**Spef2 (Sperm flagellar protein 2), Mus musculus**

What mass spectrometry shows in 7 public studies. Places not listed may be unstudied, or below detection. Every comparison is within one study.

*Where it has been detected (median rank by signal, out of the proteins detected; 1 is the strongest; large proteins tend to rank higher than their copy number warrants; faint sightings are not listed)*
- tendon [rank 700 of 2300 (1 study)]
- sperm [rank 1200 of 4600 (2 studies)]
- cortical GFP-negative cells [rank 2600 of 4700 (1 study)]
- round spermatids [rank 4600 of 7000 (1 study)]

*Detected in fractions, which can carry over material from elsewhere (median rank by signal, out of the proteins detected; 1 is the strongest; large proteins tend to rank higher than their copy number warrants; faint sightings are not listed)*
- J774 macrophages, light membranes [rank 640 of 3100 (1 study)]
- striatum, synaptosomes [rank 1800 of 7800 (1 study)]